NUT2 (Mediator of RNA polymerase II transcription subunit 10), Saccharomyces cerevisiae

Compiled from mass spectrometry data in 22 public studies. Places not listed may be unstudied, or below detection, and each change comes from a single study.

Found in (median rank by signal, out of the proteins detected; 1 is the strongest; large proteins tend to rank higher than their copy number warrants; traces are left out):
colonies	#1600 of 2500 (1 study)
cultured cells	#2200 of 3700 (17 studies, middle half 1900 to 2500)

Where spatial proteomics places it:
nucleus	yeast cells

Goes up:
Saccharomyces cerevisiae anchor-away strain cells | Hsf1 depletion with Msn2/Msn4 deletion vs control strain, at 37 °C for 30 min | 2.2-fold (n=3)
Saccharomyces cerevisiae cells | UPF3 deletion vs wild type | 1.9-fold (n=4)

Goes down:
chromatin fraction of alpha-factor G1-arrested Saccharomyces cerevisiae cells | Zeocin vs untreated, in wild-type cells | 1.4-fold (n=3)

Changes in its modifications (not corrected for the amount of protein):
S148 phosphorylation (Q06213): Saccharomyces cerevisiae wild-type cells grown in synthetic dextrose complete medium | nitrogen starvation vs exponential growth, wild type | 1.5-fold higher (n=6)
S75 phosphorylation (Q06213): Saccharomyces cerevisiae wild-type cells grown in synthetic dextrose complete medium | nitrogen starvation vs exponential growth, wild type | 6.5-fold lower (n=6)